# Adenylate kinase 7 (Ak7) in Mus musculus [Q9D2H2]

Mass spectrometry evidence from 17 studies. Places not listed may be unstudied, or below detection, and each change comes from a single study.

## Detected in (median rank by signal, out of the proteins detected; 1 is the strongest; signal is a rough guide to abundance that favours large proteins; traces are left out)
• sperm	rank 890 of 4600 (2 studies, 720 to 1100)
• round spermatids	rank 1400 of 6100 (2 studies, 1300 to 1500)
• forebrain	rank 1900 of 7600 (1 study)
• testis	rank 1900 of 5500 (4 studies, 1200 to 2200)
• alveolar type 2 cells	rank 2400 of 3700 (1 study)
• brain endothelial cells	rank 4400 of 7200 (1 study)
• astrocytes	rank 4400 of 6200 (1 study)
• kidney	rank 5100 of 7800 (2 studies, 4600 to 5700)
• lung	rank 5300 of 8000 (2 studies, 4300 to 6200)

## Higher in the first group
• kidney of C57BL/6J mice | 4 weeks vs 1 week of age | 2.2× (n=10)

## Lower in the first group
• testes of adult mice | Mov10l1 conditional knockout vs littermate control | 1.8× (n=5)
• testis of six-week-old male C57 mice | NHWD870 (4 mg/kg, 3 weeks) vs untreated | 1.5× (n=3)